**Homo sapiens GET1 – Guided entry of tail-anchored proteins factor 1**

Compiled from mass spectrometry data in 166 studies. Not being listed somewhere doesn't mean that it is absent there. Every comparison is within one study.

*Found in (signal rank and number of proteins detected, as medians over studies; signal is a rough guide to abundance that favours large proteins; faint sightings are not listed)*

- iPSC-derived midbrain dopaminergic neurons — #1400 of 6800 (2 studies, 1300 to 1500)
- iPSC-derived endothelial cells — #1900 of 6700 (1 study)
- thoracic aorta — #2500 of 6800 (1 study)
- LGG275 astrocytoma cells — #2200 of 5300 (1 study)
- cerebral cortex — #2300 of 5500 (1 study)
- cerebellum — #2000 of 3700 (1 study)
- substantia nigra — #2300 of 5000 (2 studies, 2300 to 2400)
- induced neurons — #3100 of 8700 (2 studies, 2500 to 3600)
- blood outgrowth endothelial cells — #3000 of 8300 (1 study)
- CD4+ T cells — #3000 of 7700 (1 study)
- skin organoid epidermis — #2900 of 7100 (1 study)
- sperm — #2500 of 5000 (3 studies, 1600 to 2700)
- iPSC-derived neurons — #3000 of 6900 (3 studies, 2800 to 4100)
- iPSC-derived cardioids — #2500 of 4600 (1 study)
- brain — #2700 of 5500 (2 studies, 1600 to 3800)
- aortic endothelial cells — #3500 of 8600 (1 study)
- pancreatic neuroendocrine neoplasm — #3200 of 7000 (1 study)
- A673 cells — #3100 of 6300 (1 study)
- cardiac endothelial cells — #3600 of 8400 (1 study)
- retinal pigment epithelium — #3400 of 7100 (1 study)
- LX-2 cells — #3400 of 7300 (2 studies, 1900 to 4900)
- lung endothelial cells — #3800 of 8500 (1 study)
- liver endothelial cells — #3700 of 8400 (1 study)
- articular chondrocytes — #3500 of 7200 (1 study)
- kidney endothelial cells — #3800 of 8500 (1 study)
- endothelial colony forming cells — #3700 of 8300 (1 study)
- valve interstitial cells — #3600 of 7600 (1 study)
- brain endothelial cells — #3800 of 8500 (1 study)
- HUVEC — #3900 of 8500 (3 studies, 2200 to 5100)
- dentate gyrus — #3000 of 4900 (1 study)
- MIA PaCa-2 cells — #3800 of 7700 (2 studies)
- iPSC-derived dopaminergic neurons — #4000 of 8800 (1 study)
- SW1463 cells — #4000 of 8600 (1 study)
- perirhinal cortex — #3100 of 4900 (1 study)
- hippocampus — #3200 of 5300 (1 study)
- prefrontal cortex — #4100 of 8500 (1 study)
- entorhinal cortex — #3100 of 4800 (1 study)
- induced pluripotent stem cells — #3900 of 7700 (4 studies, 2800 to 4200)
- proximal tubular epithelial cells — #3600 of 6400 (1 study)
- telencephalic organoids — #3500 of 5900 (1 study)
- MCF-7 cells — #4000 of 7600 (6 studies, 3700 to 5200)
- MCF10A cells — #3900 of 7200 (3 studies, 2800 to 5800)
- differentiated neural progenitor cells — #3500 of 5900 (1 study)
- bone marrow mesenchymal stromal cells — #3500 of 5800 (1 study)
- HMy2.C1R cells — #4100 of 7700 (1 study)
- cortical organoids — #3200 of 4800 (1 study)
- pancreatic islets — #3900 of 6900 (1 study)
- HEK293 cells — #4100 of 7600 (14 studies, middle half 3600 to 4700)
- dermal fibroblasts — #3500 of 5700 (1 study)
- kidney — #3100 of 4500 (1 study)
- prostate cancer cells — #4600 of 9600 (1 study)
- jejunal enterocytes — #3700 of 6200 (1 study)
- OVCAR-8 cells — #3900 of 6600 (1 study)
- PANC-1 cells — #4500 of 8600 (1 study)
- T47D cells — #3700 of 5900 (1 study)
- iPSC-derived neural cells — #4400 of 8300 (1 study)
- 22Rv1 cells — #3900 of 6300 (2 studies, 3800 to 3900)
- HEK293T cells — #4200 of 7200 (12 studies, middle half 3800 to 4600)
- fibroblasts — #4300 of 7600 (1 study)
- jejunal enteroids — #4100 of 6700 (1 study)
- PC-3 cells — #4400 of 7600 (3 studies, 4000 to 5700)
- BE(2)-C cells — #4400 of 7400 (1 study)
- LNCaP cells — #4500 of 7700 (2 studies, 3600 to 5400)
- astrocytes — #3800 of 5600 (1 study)
- leukemic stem/progenitor cells — #4600 of 7800 (1 study)
- A549-hACE2 cells — #4300 of 6700 (1 study)
- A549-hACE2 cells (Homo sapiens with Severe acute respiratory syndrome coronavirus 2) — #4300 of 6700 (1 study)
- NB1 cells — #4800 of 8300 (2 studies, 4600 to 4900)
- ovarian tumor — #5000 of 8900 (1 study)
- A549 cells — #4700 of 8100 (5 studies, 3900 to 5400)
- medulloblastoma tumor — #4800 of 8300 (1 study)
- HepG2 cells — #4800 of 8200 (3 studies, 4700 to 5200)
- iPSC-derived macrophages — #5100 of 9100 (1 study)
- H441 cells — #4700 of 7700 (2 studies, 4200 to 5200)
- neural progenitor cells — #4400 of 6500 (2 studies, 3800 to 4900)
- DLD-1 cells — #5200 of 9300 (2 studies, 5100 to 5300)
- cultured cancer cells — #5000 of 8300 (1 study)
- HAP1 cells — #4600 of 7100 (3 studies, 4500 to 5900)
- NCI-H2030 cells — #4300 of 6200 (1 study)
- HT-29 cells — #5400 of 9400 (2 studies, 4800 to 5900)
- iPSC-derived midbrain progenitor cells — #4500 of 6700 (1 study)
- medulloblastoma — #4900 of 7700 (2 studies, 4700 to 5000)
- HT-1080 cells — #5000 of 8200 (1 study)
- DAOY cells — #4700 of 7000 (1 study)
- Jurkat cells — #4900 of 7500 (5 studies, 3700 to 5200)
- Ishikawa cells — #4600 of 6800 (1 study)
- Mast97 cells — #5300 of 8700 (1 study)
- SW480 cells — #5200 of 8500 (2 studies)
- LPS141 cells — #4600 of 6600 (1 study)
- N/TERT-1 keratinocytes — #4700 of 6900 (1 study)
- RKO cells — #4900 of 7300 (1 study)
- SH-SY5Y cells — #5500 of 9400 (5 studies, 4700 to 6500)
- SK-MEL-2 cells — #5200 of 8000 (1 study)
- KCNR cells — #5400 of 8700 (1 study)
- embryonic stem cells — #5200 of 8100 (4 studies, 4800 to 6600)
- ARPE-19 cells — #5300 of 8300 (1 study)
- iPSC-derived cardiomyocytes — #6100 of 11000 (1 study)
- BT-20 cells — #5300 of 8100 (1 study)
- IMR-90 cells — #5400 of 8500 (1 study)
- embryoid bodies — #5600 of 9000 (1 study)
- K562 cells — #5200 of 7700 (2 studies, 4600 to 5800)
- BLM cells — #5200 of 7700 (1 study)
- foreskin fibroblasts — #5700 of 9000 (1 study)
- Huh7 cells — #5700 of 9000 (2 studies, 5300 to 6100)
- SW620 cells — #5400 of 7900 (1 study)
- mobilized peripheral blood CD34+ cells — #5700 of 8300 (1 study)
- MAST109 cells — #5900 of 8700 (1 study)
- T-REx-293 cells — #5900 of 8900 (1 study)
- SEM cells — #5700 of 8100 (1 study)
- trophectoderm-like cells — #5900 of 8600 (1 study)
- U2OS cells — #5900 of 8700 (1 study)
- NCI-H929 cells — #5900 of 8500 (1 study)
- PSN1 cells — #6100 of 8900 (1 study)
- lymphoma cell lines — #6300 of 9100 (1 study)
- Merkel cell carcinoma xenograft tumor (Homo sapiens with Mus musculus) — #7000 of 11000 (1 study)
- LS180 cells — #7400 of 11000 (1 study)
- MDA-MB-468 cells — #7500 of 11000 (1 study)
- SK-MEL-28 cells — #7500 of 11000 (1 study)

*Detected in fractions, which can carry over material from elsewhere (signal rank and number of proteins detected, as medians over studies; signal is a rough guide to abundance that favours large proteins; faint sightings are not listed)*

- HEK293T cells, SEC61b-positive ER membrane vesicles — #240 of 1700 (1 study)
- HEK293F cells, sucrose cushion pellet — #430 of 2000 (1 study)
- cerebral cortex, sarkosyl-insoluble fraction — #530 of 1800 (1 study)
- HEK293T cells, REEP5-positive ER membrane vesicles — #940 of 3700 (1 study)
- neuroblastoma xenograft, plasma membrane — #1200 of 4300 (1 study)
- NGP cells, plasma membrane — #1500 of 5500 (1 study)
- HEK293T cells, microsomes — #1700 of 5600 (1 study)

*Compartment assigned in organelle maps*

- endoplasmic reticulum — Flp-In 293 cells, HEK293 cells

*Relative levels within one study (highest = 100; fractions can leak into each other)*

- HCC2157 cells 100, HCC1599 cells 67, MDA-MB-453 cells 64, BT-549 cells 64, down to HCC1937 cells 48
- HEK293T cells 100, Jurkat cells 75, CAL-33 cells 31, SK-N-AS cells 31
- PLC/PRF/5 cells 100, SNU-182 cells 88, HLE cells 69, HLF cells 68, down to Hep3B cells 31
- PLC/PRF/5 cells 100, SNU-182 cells 88, HLE cells 69, HLF cells 68, down to Hep3B cells 32
- fractions of HEK293T cells: REEP5-positive ER membrane vesicles 100, microsomes 14, whole 5
- fractions of HEK293T cells: SEC61b-positive ER membrane vesicles 100, microsomes 14, whole 5
- fractions of MDA-MB-231 cells: motile vesicles 100, large extracellular vesicles 72, blebbisomes 46, small extracellular vesicles 11

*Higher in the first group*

- osteogenic induction for 14 days vs growth medium (day 0), mock control cells [human ASC/TERT1 adipose-derived mesenchymal stem cells carrying an empty vector]: quantified only in mock day 14 (n=3)
- adipogenic differentiation (14 days) vs undifferentiated [human bone marrow-derived mesenchymal stromal cells expanded in culture]: 2.5x (n=5)
- colon tumour vs non-tumour mucosa [extracellular vesicles isolated from the interstitium of human colon tissue]: 1.8x (n=10)
- cortical organoids (IDMA medium) vs undifferentiated iPSCs [10-week cortical organoids differentiated from human induced pluripotent stem cells vs human induced pluripotent stem cells (UCLiOO017-A-1 line)]: quantified only in IDMA organoid (n=3)
- cortical organoids (BrainPhys medium) vs undifferentiated iPSCs [10-week cortical organoids differentiated from human induced pluripotent stem cells vs human induced pluripotent stem cells (UCLiOO017-A-1 line)]: quantified only in BrainPhys organoid (n=3)
- 14 days of differentiation (PBS) vs undifferentiated [human neural stem cells differentiated in culture for 14 days vs human neural stem cells in culture]: 1.7x (n=3)
- 5 µM FRB44 vs untreated [patient-derived GNS166 glioma stem cells cultured as adherent neural stem cell cultures]: 1.9x (n=4)
- 5 µM FRB56 vs untreated [patient-derived GNS166 glioma stem cells cultured as adherent neural stem cell cultures]: 1.9x (n=4)
- ATP5MG-tFT expression vs no fusion protein [human HEK293 Flp-In T-REx cells]: quantified only in ATP5MG-tFT (n=4)
- day 7 of neuronal induction vs undifferentiated iPSCs [human iPSC-derived cells carrying doxycycline-inducible NGN2, cultured feeder-free]: 2.7x (n=3)
- day 14 of neuronal induction vs undifferentiated iPSCs [human iPSC-derived cells carrying doxycycline-inducible NGN2, cultured feeder-free]: 3.3x (n=3)
- palbociclib (7 days) vs DMSO, in serum-containing medium [human MDA-MB-231 breast cancer cells]: 1.6x (n=2)
- palbociclib (7 days) vs DMSO, serum-free medium for the last 24 h [human MDA-MB-231 breast cancer cells]: 1.4x (n=3)
- WEHI-092 (6 h) vs DMSO [human MDA-MB-231 breast cancer cells]: 1.5x (n=5)
- differentiated vs undifferentiated, wild type [human SH-SY5Y neuroblastoma cells]: 1.8x (n=3)
- DON plus prostratin vs untreated [human U937 promonocytic cells]: 1.5x (n=3)
- aging vs control [human WI-38 fibroblast cells]: 2.2x

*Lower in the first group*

- temozolomide for 6 days vs untreated [human U251 glioblastoma cells under continuous temozolomide treatment]: quantified only in Day 0 (n=5)
- laminar shear stress vs static [human umbilical vein endothelial cells (HUVEC) cultured under flow or static conditions]: 2x (n=4)
- laminar vs oscillatory shear stress [human umbilical vein endothelial cells (HUVEC) cultured under flow or static conditions]: 1.7x (n=4)
- TBXT-inhibiting DARPin D4 vs control DARPin E3_5, both with IGFBP3 knockout [human UM-Chor1 chordoma cells expressing Cas9]: 1.6x (n=3)

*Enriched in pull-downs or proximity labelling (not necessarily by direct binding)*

- 673A-Ald probe pull-down vs DMSO no-probe control [streptavidin pull-downs from human cells with doxycycline-induced NRAS Q61R expression after 14 days of senescence induction]: quantified only in 673A-Ald probe (n=4)

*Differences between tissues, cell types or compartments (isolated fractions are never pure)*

- density fraction 4 (endo-lysosomal-enriched EVs) vs fraction 1 (plasma membrane-enriched EVs) [extracellular vesicles isolated by density gradient from postmortem brain tissue of individuals with Alzheimer's disease]: 3.5x higher (n=8)
- density fraction 7 (mitochondria-enriched EVs) vs fraction 4 (endo-lysosomal-enriched EVs) [extracellular vesicles isolated by density gradient from postmortem brain tissue of individuals with Alzheimer's disease]: 1.6x higher (n=8)
- density fraction 8 vs fraction 1 [extracellular vesicles isolated by density gradient from postmortem brain tissue of individuals with Alzheimer's disease]: 7.5x higher (n=5)
- microsomes vs cell lysate [human HEK293T cells expressing cleavable epitope-tagged SEC61b]: 2.3x higher (n=3)
- MoVes vs small EVs [extracellular vesicles from human MDA-MB-231 breast cancer cells]: 9.2x higher (n=3)
- nucleus vs cytosol [human neural stem cells]: 1.5x higher (n=4)
- islets vs exocrine tissue, non-pregnant [Homo sapiens]: 1.6x higher (n=6)
- fibroblast-like synoviocytes vs mesenchymal stromal cells [Homo sapiens]: 1.7x lower (n=5)